== Pseudomonas aeruginosa folX (Dihydroneopterin triphosphate 2'-epimerase) ==

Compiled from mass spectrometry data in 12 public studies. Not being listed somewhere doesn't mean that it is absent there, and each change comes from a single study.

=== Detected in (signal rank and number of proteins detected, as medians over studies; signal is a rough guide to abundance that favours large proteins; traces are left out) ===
- pellicle biofilm; rank 390 of 1800 (1 study)
- cultured cells; rank 900 of 3000 (9 studies, middle half 880 to 1900)
- cultured cells (Pseudomonas aeruginosa with Pseudomonas phage WCHPA-P1); rank 1400 of 3400 (1 study)
- cultured cells (Pseudomonas aeruginosa with Pseudomonas phage phiKZ); rank 1400 of 3000 (2 studies, 720 to 2000)

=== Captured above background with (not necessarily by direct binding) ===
- probe-labelled, biotin-enriched proteins from Pseudomonas aeruginosa PAO1 cells; heme probe IW02 vs DMSO: 4.1× (n=4)